## Proteome of sciatic nerve from 4-week-old female mice, 7 days after sham surgery (1 to 320 of 7044)

Juvenile female mice had the sciatic nerve exposed without injury, and the nerve was collected a week later. This sham group serves as the comparison for spared nerve injury at this young age. Peripheral nerve is made up of axons, Schwann cells, fibroblast-rich connective sheaths and blood vessels.

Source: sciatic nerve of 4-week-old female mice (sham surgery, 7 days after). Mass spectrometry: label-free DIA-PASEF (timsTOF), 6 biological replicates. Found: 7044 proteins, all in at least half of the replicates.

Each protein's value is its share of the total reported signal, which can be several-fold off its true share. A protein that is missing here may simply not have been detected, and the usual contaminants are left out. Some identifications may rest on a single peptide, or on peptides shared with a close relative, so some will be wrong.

| gene name | protein name | share (%) |
| --- | --- | --- |
| Alb | Albumin | 1.3 |
| Ina/Nefl/Nefm | Alpha-internexin | 1.2 |
| Acta1/Actb/Actc1/… | Actin, alpha skeletal muscle | 1 |
| Col1a1 | Collagen alpha-1(I) chain | 0.99 |
| H4c1 | Histone H4 | 0.93 |
| Hbb-b1/Hbb-b2 | Hemoglobin subunit beta-1 | 0.92 |
| Vim | Vimentin | 0.89 |
| H2bc12/H2bc14/H2bc21/… | Histone H2B type 1-K | 0.84 |
| Col1a2 | Collagen alpha-2(I) chain | 0.8 |
| Mpz | Myelin protein P0 | 0.79 |
| Nefl | Neurofilament light polypeptide | 0.74 |
| Actb/Actg1 | Actin, cytoplasmic 1 | 0.66 |
| H1-2/H1-3 | Histone H1.2 | 0.63 |
| Tuba1a | Tubulin alpha-1A chain | 0.61 |
| Nefm | Neurofilament medium polypeptide | 0.58 |
| Prx | Periaxin | 0.57 |
| Anxa2 | Annexin A2 | 0.52 |
| Ppia | Peptidyl-prolyl cis-trans isomerase A | 0.52 |
| Tubb3/Tubb4a/Tubb4b/… | Tubulin beta-3 chain | 0.5 |
| Pmp2 | Myelin P2 protein | 0.5 |
| Tubb2a/Tubb2b/Tubb3/… | Tubulin beta-2A chain | 0.5 |
| Hba | Hemoglobin subunit alpha | 0.47 |
| Mbp | Myelin basic protein | 0.46 |
| H3-3a/H3-5/H3c1/… | Histone H3.3 | 0.46 |
| Serpina1a/Serpina1b/Serpina1c/… | Alpha-1-antitrypsin 1-1 | 0.45 |
| Tf | Serotransferrin | 0.44 |
| Tubb5 | Tubulin beta-5 chain | 0.43 |
| Gfap/Vim | Glial fibrillary acidic protein | 0.43 |
| Dcn | Decorin | 0.43 |
| Gapdh | Glyceraldehyde-3-phosphate dehydrogenase | 0.43 |
| Eef1a1/Eef1a2 | Elongation factor 1-alpha 1 | 0.43 |
| Tubb1/Tubb2a/Tubb2b/… | Tubulin beta-1 chain | 0.42 |
| Nefh | Neurofilament heavy polypeptide | 0.42 |
| Rps27a | Ubiquitin-ribosomal protein eS31 fusion protein | 0.41 |
| Col3a1 | Collagen alpha-1(III) chain | 0.37 |
| H1-4 | Histone H1.4 | 0.37 |
| Ywhaz | 14-3-3 protein zeta/delta | 0.35 |
| Slc25a31/Slc25a4/Slc25a5 | ADP/ATP translocase 4 | 0.35 |
| Sfn/Ywhab/Ywhae/… | 14-3-3 protein sigma | 0.33 |
| Lum | Lumican | 0.33 |
| Cd9 | CD9 antigen | 0.33 |
| Hspa1a/Hspa1b/Hspa1l/… | Heat shock 70 kDa protein 1A | 0.33 |
| Pkm | Pyruvate kinase PKM | 0.31 |
| Prph | Peripherin | 0.31 |
| Uchl1 | Ubiquitin carboxyl-terminal hydrolase isozyme L1 | 0.3 |
| Cfl1/Cfl2 | Cofilin-1 | 0.29 |
| Cnp | 2',3'-cyclic-nucleotide 3'-phosphodiesterase | 0.29 |
| Sncg | Gamma-synuclein | 0.29 |
| Tubb4a/Tubb4b | Tubulin beta-4A chain | 0.29 |
| Aldoa | Fructose-bisphosphate aldolase A | 0.28 |
| S100a6 | Protein S100-A6 | 0.28 |
| Pklr/Pkm | Pyruvate kinase PKLR | 0.27 |
| Col6a1 | Collagen alpha-1(VI) chain | 0.27 |
| Tubb4b | Tubulin beta-4B chain | 0.27 |
| Hspa8 | Heat shock cognate 71 kDa protein | 0.27 |
| Ldhb | L-lactate dehydrogenase B chain | 0.27 |
| Lgals1 | Galectin-1 | 0.27 |
| Anxa5 | Annexin A5 | 0.26 |
| Prdx1 | Peroxiredoxin-1 | 0.26 |
| Ogn | Mimecan | 0.25 |
| Tppp3 | Tubulin polymerization-promoting protein family member 3 | 0.24 |
| H1-5 | Histone H1.5 | 0.24 |
| H2ac11/H2ac12/H2ac13/… | Histone H2A type 1-G | 0.24 |
| Epb41l2 | Band 4.1-like protein 2 | 0.23 |
| Apoa1 | Apolipoprotein A-I | 0.23 |
| Serpinh1 | Serpin H1 | 0.23 |
| Atp5f1a | ATP synthase F(1) complex subunit alpha, mitochondrial | 0.23 |
| Calm1/Calm2/Calm3/… | Calmodulin-1 | 0.22 |
| Dpysl2 | Dihydropyrimidinase-related protein 2 | 0.22 |
| Fbn1 | Fibrillin-1 | 0.22 |
| Fabp4/Pmp2 | Fatty acid-binding protein, adipocyte | 0.22 |
| Trap1 | Heat shock protein 75 kDa, mitochondrial | 0.22 |
| Col6a2 | Collagen alpha-2(VI) chain | 0.22 |
| Tkt | Transketolase | 0.21 |
| Tuba4a | Tubulin alpha-4A chain | 0.21 |
| Hsp90ab1 | Heat shock protein HSP 90-beta | 0.21 |
| Ldha | L-lactate dehydrogenase A chain | 0.21 |
| Cryab | Alpha-crystallin B chain | 0.21 |
| Eno1 | Alpha-enolase | 0.21 |
| Lamc1 | Laminin subunit gamma-1 | 0.2 |
| Arhgdia | Rho GDP-dissociation inhibitor 1 | 0.2 |
| Pebp1 | Phosphatidylethanolamine-binding protein 1 | 0.2 |
| Fkbp1a | Peptidyl-prolyl cis-trans isomerase FKBP1A | 0.2 |
| Des/Krt7/Krt8/… | Desmin | 0.19 |
| H1-1/H1-2/H1-3/… | Histone H1.1 | 0.19 |
| Ca3 | Carbonic anhydrase 3 | 0.19 |
| Ywhag | 14-3-3 protein gamma | 0.19 |
| Atp5f1b | ATP synthase F(1) complex catalytic subunit beta, mitochondrial | 0.19 |
| Atp1a1/Atp1a2/Atp1a3/… | Sodium/potassium-transporting ATPase subunit alpha-1 | 0.19 |
| Gsn | Gelsolin | 0.19 |
| Ywhae | 14-3-3 protein epsilon | 0.18 |
| Cyb5r3 | NADH-cytochrome b5 reductase 3 | 0.18 |
| Ahsg | Alpha-2-HS-glycoprotein | 0.18 |
| Mdh1 | Malate dehydrogenase, cytoplasmic | 0.18 |
| Hsp90aa1/Hsp90ab1 | Heat shock protein HSP 90-alpha | 0.18 |
| Txn | Thioredoxin | 0.18 |
| Ckb | Creatine kinase B-type | 0.18 |
| H1-0 | Histone H1.0 | 0.18 |
| Ywhab/Ywhaq/Ywhaz | 14-3-3 protein beta/alpha | 0.18 |
| Nid1 | Nidogen-1 | 0.17 |
| Ckm | Creatine kinase M-type | 0.17 |
| Serpina1b/Serpina1d/Serpina1e | Alpha-1-antitrypsin 1-2 | 0.17 |
| Slc25a4 | ADP/ATP translocase 1 | 0.17 |
| Serpina1d | Alpha-1-antitrypsin 1-4 | 0.16 |
| Sod1 | Superoxide dismutase [Cu-Zn] | 0.16 |
| Cavin1 | Caveolae-associated protein 1 | 0.16 |
| Ndrg1 | Protein NDRG1 | 0.16 |
| Cav1/Cav3 | Caveolin-1 | 0.16 |
| Tpi1 | Triosephosphate isomerase | 0.16 |
| Hspa2/Hspa8 | Heat shock-related 70 kDa protein 2 | 0.16 |
| Map1b | Microtubule-associated protein 1B | 0.16 |
| Lmna | Prelamin-A/C | 0.16 |
| Slc25a3 | Solute carrier family 25 member 3 | 0.16 |
| Atp1b1 | Sodium/potassium-transporting ATPase subunit beta-1 | 0.15 |
| Sncb/Sncg | Beta-synuclein | 0.15 |
| Serpina3c/Serpina3f/Serpina3k/… | Serine protease inhibitor A3C | 0.15 |
| Serpina3k | Serine protease inhibitor A3K | 0.15 |
| Mdh2 | Malate dehydrogenase, mitochondrial | 0.15 |
| Dpt | Dermatopontin | 0.15 |
| Pgk1/Pgk2 | Phosphoglycerate kinase 1 | 0.14 |
| Crmp1/Dpysl2 | Dihydropyrimidinase-related protein 1 | 0.14 |
| Bgn | Biglycan | 0.14 |
| Slc25a5 | ADP/ATP translocase 2 | 0.14 |
| Arf1/Arf2/Arf3 | ADP-ribosylation factor 1 | 0.14 |
| Anxa6 | Annexin A6 | 0.14 |
| Nme1/Nme2 | Nucleoside diphosphate kinase A | 0.14 |
| Gnb1/Gnb2 | Guanine nucleotide-binding protein G(I)/G(S)/G(T) subunit beta-1 | 0.14 |
| Postn | Periostin | 0.13 |
| H1-3 | Histone H1.3 | 0.13 |
| Tpm1/Tpm2/Tpm3 | Tropomyosin alpha-1 chain | 0.13 |
| Rab15 | Ras-related protein Rab-15 | 0.13 |
| Vat1l | Synaptic vesicle membrane protein VAT-1 homolog-like | 0.13 |
| Acsl1 | Long-chain-fatty-acid--CoA ligase 1 | 0.13 |
| Lama2 | Laminin subunit alpha-2 | 0.13 |
| Eef2/Eftud2 | Elongation factor 2 | 0.13 |
| Pfn1 | Profilin-1 | 0.13 |
| Dpysl3 | Dihydropyrimidinase-related protein 3 | 0.13 |
| Rac1/Rac2/Rac3 | Ras-related C3 botulinum toxin substrate 1 | 0.12 |
| Hspa5 | Endoplasmic reticulum chaperone BiP | 0.12 |
| Ttr | Transthyretin | 0.12 |
| Pdia3 | Protein disulfide-isomerase A3 | 0.12 |
| Canx | Calnexin | 0.12 |
| Gnai2 | Guanine nucleotide-binding protein G(i) subunit alpha-2 | 0.12 |
| Dbi | Acyl-CoA-binding protein | 0.12 |
| Ezr/Msn/Rdx | Ezrin | 0.12 |
| Sptan1 | Spectrin alpha chain, non-erythrocytic 1 | 0.12 |
| Hnrnpa2b1 | Heterogeneous nuclear ribonucleoproteins A2/B1 | 0.12 |
| Hint1 | Adenosine 5'-monophosphoramidase HINT1 | 0.12 |
| Prdx2 | Peroxiredoxin-2 | 0.12 |
| Cadm4 | Cell adhesion molecule 4 | 0.11 |
| Rap1a/Rap1b | Ras-related protein Rap-1A | 0.11 |
| Vcp | Transitional endoplasmic reticulum ATPase | 0.11 |
| Pgam1 | Phosphoglycerate mutase 1 | 0.11 |
| Akr1b1 | Aldo-keto reductase family 1 member B1 | 0.11 |
| Sptbn1 | Spectrin beta chain, non-erythrocytic 1 | 0.11 |
| Lamb1 | Laminin subunit beta-1 | 0.11 |
| Rpl23a | Large ribosomal subunit protein uL23 | 0.11 |
| Hmgb1 | High mobility group protein B1 | 0.11 |
| Hsp90b1 | Endoplasmin | 0.11 |
| Col14a1 | Collagen alpha-1(XIV) chain | 0.11 |
| Hspg2 | Basement membrane-specific heparan sulfate proteoglycan core protein | 0.11 |
| Gnao1 | Guanine nucleotide-binding protein G(o) subunit alpha | 0.11 |
| Myh11/Myh14/Myh9 | Myosin-11 | 0.1 |
| Ehd1/Ehd2 | EH domain-containing protein 1 | 0.1 |
| Rhoa/Rhoc | Transforming protein RhoA | 0.1 |
| Capg | Macrophage-capping protein | 0.1 |
| Hnrnpu | Heterogeneous nuclear ribonucleoprotein U | 0.1 |
| Ehd2 | EH domain-containing protein 2 | 0.1 |
| Ces1/Ces1c/Ces1d | Liver carboxylesterase 1 | 0.1 |
| Gdi1/Gdi2 | Rab GDP dissociation inhibitor alpha | 0.1 |
| Atp12a/Atp1a1/Atp1a2/… | Potassium-transporting ATPase alpha chain 2 | 0.1 |
| Gstm1/Gstm2/Gstm4/… | Glutathione S-transferase Mu 1 | 0.1 |
| Mag | Myelin-associated glycoprotein | 0.1 |
| Anxa1 | Annexin A1 | 0.1 |
| Ctsd | Cathepsin D | 0.099 |
| Thy1 | Thy-1 membrane glycoprotein | 0.097 |
| Gnai1/Gnai2/Gnai3/… | Guanine nucleotide-binding protein G(i) subunit alpha-1 | 0.095 |
| Cdc42 | Cell division control protein 42 homolog | 0.095 |
| Prg2 | Bone marrow proteoglycan | 0.094 |
| Aco2 | Aconitate hydratase, mitochondrial | 0.093 |
| Map4 | Microtubule-associated protein 4 | 0.093 |
| Cltc | Clathrin heavy chain 1 | 0.093 |
| Tubb2b | Tubulin beta-2B chain | 0.092 |
| Rps3 | Small ribosomal subunit protein uS3 | 0.091 |
| Prelp | Prolargin | 0.089 |
| Capzb | F-actin-capping protein subunit beta | 0.089 |
| Hpx | Hemopexin | 0.088 |
| Septin2 | Septin-2 | 0.088 |
| Rpl31 | Large ribosomal subunit protein eL31 | 0.088 |
| Lama4 | Laminin subunit alpha-4 | 0.087 |
| Ran | GTP-binding nuclear protein Ran | 0.087 |
| Flna/Flnb/Flnc | Filamin-A | 0.087 |
| Ddah1 | N(G),N(G)-dimethylarginine dimethylaminohydrolase 1 | 0.087 |
| P4hb | Protein disulfide-isomerase | 0.087 |
| Vat1 | Synaptic vesicle membrane protein VAT-1 homolog | 0.086 |
| Fgb | Fibrinogen beta chain | 0.086 |
| Col15a1 | Collagen alpha-1(XV) chain | 0.085 |
| Myl6 | Myosin light polypeptide 6 | 0.085 |
| Msn | Moesin | 0.084 |
| Vdac2 | Non-selective voltage-gated ion channel VDAC2 | 0.084 |
| Tubb6 | Tubulin beta-6 chain | 0.084 |
| Myh10/Myh9 | Myosin-10 | 0.084 |
| Ahcy | Adenosylhomocysteinase | 0.084 |
| Col4a2 | Collagen alpha-2(IV) chain | 0.083 |
| Cs | Citrate synthase, mitochondrial | 0.083 |
| Rplp2 | Large ribosomal subunit protein P2 | 0.082 |
| Calr | Calreticulin | 0.082 |
| Bcas1 | Breast carcinoma-amplified sequence 1 homolog | 0.081 |
| Nid2 | Nidogen-2 | 0.081 |
| Lamb2 | Laminin subunit beta-2 | 0.081 |
| Gpi | Glucose-6-phosphate isomerase | 0.081 |
| S100b | Protein S100-B | 0.08 |
| Vdac1 | Non-selective voltage-gated ion channel VDAC1 | 0.079 |
| Ptma | Prothymosin alpha | 0.079 |
| Atp1a2/Atp1a3 | Sodium/potassium-transporting ATPase subunit alpha-2 | 0.079 |
| Rps25 | Small ribosomal subunit protein eS25 | 0.079 |
| Ywhaq | 14-3-3 protein theta | 0.078 |
| Fn1 | Fibronectin | 0.078 |
| Myh1/Myh3/Myh4/… | Myosin-1 | 0.077 |
| Serpinb6 | Serpin B6 | 0.077 |
| Tgfbi | Transforming growth factor-beta-induced protein ig-h3 | 0.077 |
| Grb14 | Growth factor receptor-bound protein 14 | 0.076 |
| Atp5f1d | ATP synthase F(1) complex subunit delta, mitochondrial | 0.075 |
| Cfl2 | Cofilin-2 | 0.075 |
| Myl11 | Myosin regulatory light chain 11 | 0.075 |
| Map1lc3a/Map1lc3b | Microtubule-associated protein 1 light chain 3 alpha | 0.075 |
| Aspn | Asporin | 0.074 |
| Nme2 | Nucleoside diphosphate kinase B | 0.074 |
| Tpt1 | Translationally-controlled tumor protein | 0.074 |
| Reep5 | Receptor expression-enhancing protein 5 | 0.074 |
| Fga | Fibrinogen alpha chain | 0.074 |
| Rpl18a | Large ribosomal subunit protein eL20 | 0.074 |
| Fscn1 | Fascin | 0.074 |
| Park7 | Parkinson disease protein 7 homolog | 0.074 |
| Csrp1 | Cysteine and glycine-rich protein 1 | 0.073 |
| Ces1c | Carboxylesterase 1C | 0.073 |
| Epb41l3 | Band 4.1-like protein 3 | 0.073 |
| Pygb | Glycogen phosphorylase, brain form | 0.073 |
| Rab1A |  | 0.073 |
| Anxa3 | Annexin A3 | 0.073 |
| S100a10 | Protein S100-A10 | 0.073 |
| Myl12b/Myl9 | Myosin regulatory light chain 12B | 0.072 |
| Rps3a | Small ribosomal subunit protein eS1 | 0.072 |
| Actn1/Actn4 | Alpha-actinin-1 | 0.072 |
| Hnrnpa3 | Heterogeneous nuclear ribonucleoprotein A3 | 0.072 |
| Rpl10a | Large ribosomal subunit protein uL1 | 0.071 |
| Actc1/Actg2 | Actin, alpha cardiac muscle 1 | 0.071 |
| Dynll1 | Dynein light chain 1, cytoplasmic | 0.071 |
| Gnb2/Gnb4 | Guanine nucleotide-binding protein G(I)/G(S)/G(T) subunit beta-2 | 0.07 |
| Ywhah | 14-3-3 protein eta | 0.07 |
| Ighg2b | Immunoglobulin heavy constant gamma 2B | 0.07 |
| Hspa12a | Heat shock 70 kDa protein 12A | 0.07 |
| Rpsa | Small ribosomal subunit protein uS2 | 0.069 |
| Plec | Plectin | 0.069 |
| Rab1b | Ras-related protein Rab-1B | 0.069 |
| Rtn4 | Reticulon-4 | 0.069 |
| Gpd1 | Glycerol-3-phosphate dehydrogenase [NAD(+)], cytoplasmic | 0.069 |
| Rpl27 | Large ribosomal subunit protein eL27 | 0.068 |
| C3 | Complement C3 | 0.068 |
| Atp5mg | ATP synthase F(0) complex subunit g, mitochondrial | 0.068 |
| Idh1 | Isocitrate dehydrogenase [NADP] cytoplasmic | 0.068 |
| Acly | ATP-citrate synthase | 0.067 |
| Rpl13 | Large ribosomal subunit protein eL13 | 0.067 |
| Itgb4 | Integrin beta-4 | 0.067 |
| Arpc1b | Actin-related protein 2/3 complex subunit 1B | 0.067 |
| Lcp1/Pls3 | Plastin-2 | 0.067 |
| Lama1/Lama2 | Laminin subunit alpha-1 | 0.066 |
| Myh9 | Myosin-9 | 0.066 |
| Hspb1 | Heat shock protein beta-1 | 0.066 |
| Sbspon | Somatomedin-B and thrombospondin type-1 domain-containing protein | 0.066 |
| Itga6 | Integrin alpha-6 | 0.066 |
| Cap1 | Adenylyl cyclase-associated protein 1 | 0.065 |
| Uqcrc2 | Cytochrome b-c1 complex subunit 2, mitochondrial | 0.065 |
| Glud1 | Glutamate dehydrogenase 1, mitochondrial | 0.065 |
| Ppib | Peptidyl-prolyl cis-trans isomerase B | 0.064 |
| Prdx6 | Peroxiredoxin-6 | 0.064 |
| Pgd | 6-phosphogluconate dehydrogenase, decarboxylating | 0.064 |
| Dag1 | Dystroglycan 1 | 0.064 |
| Taldo1 | Transaldolase | 0.064 |
| Tbcb | Tubulin-folding cofactor B | 0.063 |
| Fhl1 | Four and a half LIM domains protein 1 | 0.063 |
| Apod | Apolipoprotein D | 0.062 |
| Clic1 | Chloride intracellular channel protein 1 | 0.062 |
| Cyb5a | Cytochrome b5 | 0.062 |
| Got2 | Aspartate aminotransferase, mitochondrial | 0.062 |
| Aldh1a1/Aldh1a7 | Aldehyde dehydrogenase 1A1 | 0.062 |
| Cox4i1 | Cytochrome c oxidase subunit 4 isoform 1, mitochondrial | 0.062 |
| Rab11a/Rab11b | Ras-related protein Rab-11A | 0.062 |
| Mtco2 | Cytochrome c oxidase subunit 2 | 0.061 |
| Ube2n | Ubiquitin-conjugating enzyme E2 N | 0.061 |
| Bsg | Basigin | 0.061 |
| Agpat4 | 1-acyl-sn-glycerol-3-phosphate acyltransferase delta | 0.061 |
| Mug1/Mug2 | Murinoglobulin-1 | 0.061 |
| Hspe1 | 10 kDa heat shock protein, mitochondrial | 0.061 |
| Flnb | Filamin-B | 0.061 |
| Acat1 | Acetyl-CoA acetyltransferase, mitochondrial | 0.061 |
| Lxn | Latexin | 0.06 |
| Bcam | Basal cell adhesion molecule | 0.06 |
| Vwa1 | von Willebrand factor A domain-containing protein 1 | 0.06 |
| Gjc3 | Gap junction gamma-3 protein | 0.06 |
| Rpl23 | Large ribosomal subunit protein uL14 | 0.06 |
| Eno3 | Beta-enolase | 0.06 |
| Hspd1 | 60 kDa heat shock protein, mitochondrial | 0.059 |
| Rps2 | Small ribosomal subunit protein uS5 | 0.059 |
| Hmgcs1 | Hydroxymethylglutaryl-CoA synthase, cytoplasmic | 0.059 |
| Fgg | Fibrinogen gamma chain | 0.059 |
| Fasn | Fatty acid synthase | 0.059 |
| Rps8 | Small ribosomal subunit protein eS8 | 0.059 |
| Pzp | Pregnancy zone protein | 0.059 |
| Rab7a | Ras-related protein Rab-7a | 0.059 |
| Rpl5 | Large ribosomal subunit protein uL18 | 0.058 |
| H2az1/H2az2 | Histone H2A.Z | 0.058 |
| Acaa2 | 3-ketoacyl-CoA thiolase, mitochondrial | 0.058 |
| Gmfb/Gmfg | Glia maturation factor beta | 0.058 |
| Rps11 | Small ribosomal subunit protein uS17 | 0.058 |
| Akr1a1 | Aldo-keto reductase family 1 member A1 | 0.058 |
| Rps13 | Small ribosomal subunit protein uS15 | 0.058 |
| Sri | Sorcin | 0.057 |
| Rap1gds1 | Rap1 GTPase-GDP dissociation stimulator 1 | 0.057 |
| Arl8a/Arl8b | ADP-ribosylation factor-like protein 8A | 0.057 |

The most abundant proteins combine myelin components (Mpz, Prx, Pmp2, Mbp, Cnp), axonal cytoskeleton (neurofilaments, Prph, Sncg, Uchl1) and extracellular matrix (Col1a1, Col1a2, Col3a1, Dcn, Lum). Hemoglobin from red cells, and albumin and serpins from plasma, are carried in with blood.